Danio rerio sec13 – Protein SEC13 homolog

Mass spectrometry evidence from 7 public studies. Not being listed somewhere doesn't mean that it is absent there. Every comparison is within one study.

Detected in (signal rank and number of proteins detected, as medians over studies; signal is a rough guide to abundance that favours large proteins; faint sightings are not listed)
• PAC2 cells | #1200 of 6400 (1 study)
• endothelial cells | #840 of 2000 (1 study)
• eye | #1000 of 2700 (1 study)
• embryo | #1300 of 3800 (1 study)
• sperm | #1500 of 4700 (1 study)
• atrium | #2600 of 5300 (1 study)
• ventricle | #2700 of 5000 (1 study)
• larval trunk | #3300 of 5700 (1 study)

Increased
• day 14 (stationary phase) vs day 8 (exponential phase) [zebrafish PAC2 embryonic cell line cultured cells]: 1.5x (n=4)